Title: Fibrinogen gamma chain (FGG), Canis lupus

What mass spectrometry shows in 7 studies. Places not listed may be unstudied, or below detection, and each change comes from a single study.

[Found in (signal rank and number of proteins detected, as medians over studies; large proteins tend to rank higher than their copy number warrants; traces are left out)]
- cerebrospinal fluid; no. 120 of 1000 (1 study)
- mammary gland stroma; no. 57 of 160 (1 study)
- mammary tumor; no. 210 of 2000 (1 study)
- blood plasma; no. 93 of 220 (1 study)

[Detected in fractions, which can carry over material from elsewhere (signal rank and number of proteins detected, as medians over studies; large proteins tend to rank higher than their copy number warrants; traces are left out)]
- cerebrospinal fluid, extracellular vesicles; no. 22 of 1300 (1 study)
- cerebrospinal fluid, SEC fraction 4; no. 46 of 1100 (1 study)
- cerebrospinal fluid, SEC fraction 5; no. 81 of 1200 (1 study)
- blood serum, depleted of abundant proteins; no. 45 of 370 (1 study)
- cerebrospinal fluid, depleted of abundant proteins; no. 97 of 1100 (1 study)
- distal colon, mucus; no. 850 of 3600 (1 study)

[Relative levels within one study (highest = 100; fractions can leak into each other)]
- fractions of cerebrospinal fluid: extracellular vesicles 100, SEC fraction 4 48, SEC fraction 5 18, whole 16, down to depleted of abundant proteins 11

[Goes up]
- uncomplicated babesiosis vs healthy [serum of domestic dogs]: 1.5× (n=18)
- complicated babesiosis vs healthy [serum of domestic dogs]: 2× (n=14)

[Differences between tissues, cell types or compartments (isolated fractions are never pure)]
- SEC fraction 3 (EV-enriched) vs intact CSF [pooled cerebrospinal fluid from dogs]: 6.3× higher (n=3)
- SEC fraction 3 vs SEC fraction 5 [pooled cerebrospinal fluid from dogs]: 4× higher (n=3)